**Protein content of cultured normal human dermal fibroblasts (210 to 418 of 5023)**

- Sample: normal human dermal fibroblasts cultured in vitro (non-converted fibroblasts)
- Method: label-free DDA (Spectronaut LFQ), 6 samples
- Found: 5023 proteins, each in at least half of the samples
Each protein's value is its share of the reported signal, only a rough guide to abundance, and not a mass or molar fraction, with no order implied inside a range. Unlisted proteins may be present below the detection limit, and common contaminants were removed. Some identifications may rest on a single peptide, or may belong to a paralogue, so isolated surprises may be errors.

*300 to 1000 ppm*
- A0A1W2PNV4, Actin-related protein 2/3 complex subunit 1A
- ACTR2, Actin-related protein 2
- ACTR3, Actin-related protein 3
- AHCY, Adenosylhomocysteinase
- AHNAK2, Protein AHNAK2
- ANXA11, Annexin A11
- ANXA4, Annexin A4
- AP2A1, AP-2 complex subunit alpha-1
- AP2B1, AP-2 complex subunit beta
- AP3B1, AP-3 complex subunit beta-1
- APMAP, Adipocyte plasma membrane-associated protein
- ARHGAP1, Rho GTPase-activating protein 1
- ARMT1, Damage-control phosphatase ARMT1
- ARPC2, Actin-related protein 2/3 complex subunit 2
- ARPC3, Actin-related protein 2/3 complex subunit 3
- ARPC4, Actin-related protein 2/3 complex subunit 4
- ASAH1, Acid ceramidase
- ASPH, Aspartyl/asparaginyl beta-hydroxylase
- ASS1, Argininosuccinate synthase
- ATL3, Atlastin-3
- ATP1A1, Sodium/potassium-transporting ATPase subunit alpha-1
- ATP5PO, ATP synthase peripheral stalk subunit OSCP, mitochondrial
- ATP6V1A, V-type proton ATPase catalytic subunit A
- ATP6V1B2, V-type proton ATPase subunit B, brain isoform
- BASP1, Brain acid soluble protein 1
- CAPN2, Calpain-2 catalytic subunit
- CAPNS1, Calpain small subunit 1
- CAPZA1, F-actin-capping protein subunit alpha-1
- CAPZA2, F-actin-capping protein subunit alpha-2
- CBR1, Carbonyl reductase [NADPH] 1
- CCT2, T-complex protein 1 subunit beta
- CCT3, T-complex protein 1 subunit gamma
- CCT4, T-complex protein 1 subunit delta
- CCT5, T-complex protein 1 subunit epsilon
- CCT6A, T-complex protein 1 subunit zeta
- CCT8, T-complex protein 1 subunit theta
- CD59, CD59 glycoprotein
- CDC42, Cell division control protein 42 homolog
- CERCAM, Inactive glycosyltransferase 25 family member 3
- CLTA, Clathrin light chain A
- CMPK1, UMP-CMP kinase
- CNN2, Calponin-2
- COPB1, Coatomer subunit beta
- COTL1, Coactosin-like protein
- COX4I1, Cytochrome c oxidase subunit 4 isoform 1, mitochondrial
- CRK, Adapter molecule crk
- CTTN, Src substrate cortactin
- DCTN1, Dynactin subunit 1
- DPP3, Dipeptidyl peptidase 3
- DYNC1H1, Cytoplasmic dynein 1 heavy chain 1
- DYNC1I2, Cytoplasmic dynein 1 intermediate chain 2
- EEF1B2, Elongation factor 1-beta
- EHD1, EH domain-containing protein 1
- EHD2, EH domain-containing protein 2
- EIF4A1, Eukaryotic initiation factor 4A-I
- EPHX1, Epoxide hydrolase 1
- ERO1A, ERO1-like protein alpha
- FAP, Prolyl endopeptidase FAP
- FASN, Fatty acid synthase
- FBLN2, Fibulin-2
- FHL1, Four and a half LIM domains protein 1
- FKBP10, Peptidyl-prolyl cis-trans isomerase FKBP10
- FKBP9, Peptidyl-prolyl cis-trans isomerase FKBP9
- FSCN1, Fascin
- G6PD, Glucose-6-phosphate 1-dehydrogenase
- GARS1, Glycine--tRNA ligase
- GBE1, 1,4-alpha-glucan-branching enzyme
- GCDH, Glutaryl-CoA dehydrogenase, mitochondrial
- GLS, Glutaminase kidney isoform, mitochondrial
- GLUD1, Glutamate dehydrogenase 1, mitochondrial
- GNB2, Guanine nucleotide-binding protein G(I)/G(S)/G(T) subunit beta-2
- GNG12, Guanine nucleotide-binding protein G(I)/G(S)/G(O) subunit gamma-12
- H1-5, Histone H1.5
- H2AC20/H2AC18, Histone H2A type 2-C
- H2BC12/H2BC12L/H2BC5/…, Histone H2B type 1-K
- H3-3A, Histone H3.3
- H3BN98, 40S ribosomal protein S15a
- HADHA, Trifunctional enzyme subunit alpha, mitochondrial
- HADHB, Trifunctional enzyme subunit beta, mitochondrial
- HINT1, Adenosine 5'-monophosphoramidase HINT1
- HK1, Hexokinase-1
- HNRNPA1, Heterogeneous nuclear ribonucleoprotein A1
- HNRNPH1, Heterogeneous nuclear ribonucleoprotein H
- HNRNPU, Heterogeneous nuclear ribonucleoprotein U
- HSPB7, Heat shock protein beta-7
- HSPG2, Basement membrane-specific heparan sulfate proteoglycan core protein
- IKBIP, Inhibitor of nuclear factor kappa-B kinase-interacting protein
- IPO5, Importin-5
- IRGQ, Immunity-related GTPase family Q protein
- ITGAV, Integrin alpha-V
- ITGB5, Integrin beta-5
- JPT2, Jupiter microtubule associated homolog 2
- KPNB1, Importin subunit beta-1
- KTN1, Kinectin
- LMAN1, Protein ERGIC-53
- LRP1, Prolow-density lipoprotein receptor-related protein 1
- LRRC59, Leucine-rich repeat-containing protein 59
- LUZP1, Leucine zipper protein 1
- M0QYT0, RRM domain-containing protein
- MAP1B, Microtubule-associated protein 1B
- MAP1LC3B2/MAP1LC3B, Microtubule-associated protein 1 light chain 3 beta 2
- MAP4, Microtubule-associated protein 4
- MDH1, Malate dehydrogenase, cytoplasmic
- MIF, Macrophage migration inhibitory factor
- MMP1, Interstitial collagenase
- MYO1C, Unconventional myosin-Ic
- NAP1L1, Nucleosome assembly protein 1-like 1
- NDUFA5, NADH dehydrogenase [ubiquinone] 1 alpha subcomplex subunit 5
- NFKB1, Nuclear factor NF-kappa-B p105 subunit
- NIBAN2, Protein Niban 2
- NNMT, Nicotinamide N-methyltransferase
- NUCKS1, Nuclear ubiquitous casein and cyclin-dependent kinase substrate 1
- NUDC, Nuclear migration protein nudC
- NUTF2, Nuclear transport factor 2
- PABPC1, Polyadenylate-binding protein 1
- PARK7, Parkinson disease protein 7
- PCBP1, Poly(rC)-binding protein 1
- PCBP2, Poly(rC)-binding protein 2
- PCYOX1, Prenylcysteine oxidase 1
- PDCD6IP, Programmed cell death 6-interacting protein
- PGD, 6-phosphogluconate dehydrogenase, decarboxylating
- PGRMC1, Membrane-associated progesterone receptor component 1
- PHB1, Prohibitin 1
- PPP1R12C, Protein phosphatase 1 regulatory subunit 12C
- PPP2R1A, Serine/threonine-protein phosphatase 2A 65 kDa regulatory subunit A alpha isoform
- PRPS1, Ribose-phosphate pyrophosphokinase 1
- PSAP, Prosaposin
- PSMA1, Proteasome subunit alpha type-1
- PSMA3, Proteasome subunit alpha type-3
- PSMA5, Proteasome subunit alpha type-5
- PSMA7, Proteasome subunit alpha type-7
- PSMD1, 26S proteasome non-ATPase regulatory subunit 1
- PSMD2, 26S proteasome non-ATPase regulatory subunit 2
- PTK7, Inactive tyrosine-protein kinase 7
- QNG1, Queuosine 5'-phosphate N-glycosylase/hydrolase
- RAB11B, Ras-related protein Rab-11B
- RAB5C, Ras-related protein Rab-5C
- RAC1, Ras-related C3 botulinum toxin substrate 1
- RAD23B, UV excision repair protein RAD23 homolog B
- RAN, GTP-binding nuclear protein Ran
- RAP1B, Ras-related protein Rap-1b
- RBM4, RNA-binding protein 4
- RCN3, Reticulocalbin-3
- RPL11, Large ribosomal subunit protein uL5
- RPL12, Large ribosomal subunit protein uL11
- RPL15, Large ribosomal subunit protein eL15
- RPL17, Large ribosomal subunit protein uL22
- RPL23A, Large ribosomal subunit protein uL23
- RPL26, Large ribosomal subunit protein uL24
- RPL3, Large ribosomal subunit protein uL3
- RPL4, Large ribosomal subunit protein uL4
- RPL5, Large ribosomal subunit protein uL18
- RPL6, Large ribosomal subunit protein eL6
- RPL7, Large ribosomal subunit protein uL30
- RPL7A, Large ribosomal subunit protein eL8
- RPL8, Large ribosomal subunit protein uL2
- RPLP1, Large ribosomal subunit protein P1
- RPLP2, Large ribosomal subunit protein P2
- RPN2, Dolichyl-diphosphooligosaccharide--protein glycosyltransferase subunit 2
- RPS11, Small ribosomal subunit protein uS17
- RPS16, Small ribosomal subunit protein uS9
- RPS18, Small ribosomal subunit protein uS13
- RPS20, Small ribosomal subunit protein uS10
- RPS3, Small ribosomal subunit protein uS3
- RPS3A, Small ribosomal subunit protein eS1
- RPS4X, Small ribosomal subunit protein eS4, X isoform
- RPS6, Small ribosomal subunit protein eS6
- RPS7, Small ribosomal subunit protein eS7
- RPS9, Small ribosomal subunit protein uS4
- RRBP1, Ribosome-binding protein 1
- SCP2, Sterol carrier protein 2
- SEC22B, Vesicle-trafficking protein SEC22b
- SEC31A, SEC31 homolog A, COPII coat complex component
- SEPTIN11, Septin-11
- SEPTIN7, Septin-7
- SERPINB6, Serpin B6
- SERPINE2, Glia-derived nexin
- SLC25A3, Solute carrier family 25 member 3
- SND1, Staphylococcal nuclease domain-containing protein 1
- SNX3, Sorting nexin-3
- SPTAN1, Spectrin alpha chain, non-erythrocytic 1
- SPTBN1, Spectrin beta chain, non-erythrocytic 1
- STIP1, Stress-induced-phosphoprotein 1
- SYNCRIP, Heterogeneous nuclear ribonucleoprotein Q
- TALDO1, Transaldolase
- TBC1D9B, TBC1 domain family member 9B
- TGFBI, Transforming growth factor-beta-induced protein ig-h3
- TGM2, Protein-glutamine gamma-glutamyltransferase 2
- TGOLN2, Trans-Golgi network integral membrane protein 2
- TMED10, Transmembrane emp24 domain-containing protein 10
- TMSB10, Thymosin beta-10
- TP53I3, Quinone oxidoreductase PIG3
- TPM1, Tropomyosin alpha-1 chain
- TPM2, Tropomyosin beta chain
- TPT1, Translationally-controlled tumor protein
- TUBB2A, Tubulin beta-2A chain
- TUBB3, Tubulin beta-3 chain
- TUBB6, Tubulin beta-6 chain
- TXNRD1, Thioredoxin reductase 1, cytoplasmic
- U2AF1, Splicing factor U2AF 35 kDa subunit
- UBA1, Ubiquitin-like modifier-activating enzyme 1
- UBC, Ubiquitin C
- UBE2V1, Ubiquitin-conjugating enzyme E2 variant 1
- UGDH, UDP-glucose 6-dehydrogenase
- UGP2, UTP--glucose-1-phosphate uridylyltransferase
- VPS35, Vacuolar protein sorting-associated protein 35
- YWHAG, 14-3-3 protein gamma
- ZFYVE1, Zinc finger FYVE domain-containing protein 1
- ZYX, Zyxin